htpG Chaperone protein HtpG, Pseudomonas aeruginosa [Q9I3C5]

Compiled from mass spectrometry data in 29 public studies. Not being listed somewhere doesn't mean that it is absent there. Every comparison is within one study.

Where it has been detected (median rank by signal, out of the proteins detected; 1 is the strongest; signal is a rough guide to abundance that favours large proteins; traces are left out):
• cultured cells (Pseudomonas aeruginosa with Pseudomonas phage phiKZ)	no. 56 of 3000 (2 studies, 48 to 65)
• cultured cells	no. 69 of 2300 (19 studies, middle half 43 to 140)
• cultured cells (Pseudomonas aeruginosa with Pseudomonas phage WCHPA-P1)	no. 170 of 3400 (1 study)
• cultured cells (Pseudomonas aeruginosa with Achromobacter xylosoxidans)	no. 84 of 840 (1 study)
• intracellular in epithelial cells (Pseudomonas aeruginosa with Homo sapiens)	no. 200 of 4200 (1 study)
• pellicle biofilm	no. 1200 of 1800 (1 study)

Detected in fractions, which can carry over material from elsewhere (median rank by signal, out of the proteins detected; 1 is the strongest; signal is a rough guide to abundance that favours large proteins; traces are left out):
• cultured cells, cell surface	no. 8 of 930 (1 study)
• cultured cells, culture medium	no. 25 of 440 (3 studies, 18 to 55)
• cultured cells, soluble fraction	no. 130 of 2200 (1 study)
• cultured cells, polyphosphate granule-enriched pellet	no. 79 of 720 (1 study)
• cultured cells, membranes	no. 210 of 3600 (1 study)
• cultured cells, culture medium (Pseudomonas aeruginosa with Achromobacter xylosoxidans)	no. 64 of 300 (1 study)
• cultured cells, extracellular vesicles	no. 420 of 1500 (2 studies, 310 to 520)

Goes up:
• tobramycin (2 h) vs untreated 2 h control — Pseudomonas aeruginosa clinical isolate LESlike1 grown in cation-adjusted Mueller-Hinton broth — 2.1× (n=4)
• nutrient-replete growth vs 48 h nitrogen starvation — Pseudomonas aeruginosa UCBPP-PA14 cells in MOPS minimal medium — 6.2× (n=4)
• AHL mixture vs DMSO vehicle in lasI/rhlI double mutant — extracellular protein fraction of Pseudomonas aeruginosa PA14 cultures grown in minimal medium for 18 h — 2.4× (n=3)

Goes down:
• SsoPox W263I lactonase vs inactive SsoPox 5A8 — Pseudomonas aeruginosa PA14 cultures — 2× (n=4)
• SsoPox W263I plus GcL lactonases vs inactive SsoPox 5A8 — Pseudomonas aeruginosa PA14 cultures — 1.9× (n=4)
• carbenicillin (4 h) vs untreated 4 h control — Pseudomonas aeruginosa clinical isolate LESB58 grown in cation-adjusted Mueller-Hinton broth — 1.5× (n=4)
• lasI/rhlI double mutant vs wild type, both with DMSO vehicle — extracellular protein fraction of Pseudomonas aeruginosa PA14 cultures grown in minimal medium for 18 h — 2× (n=7)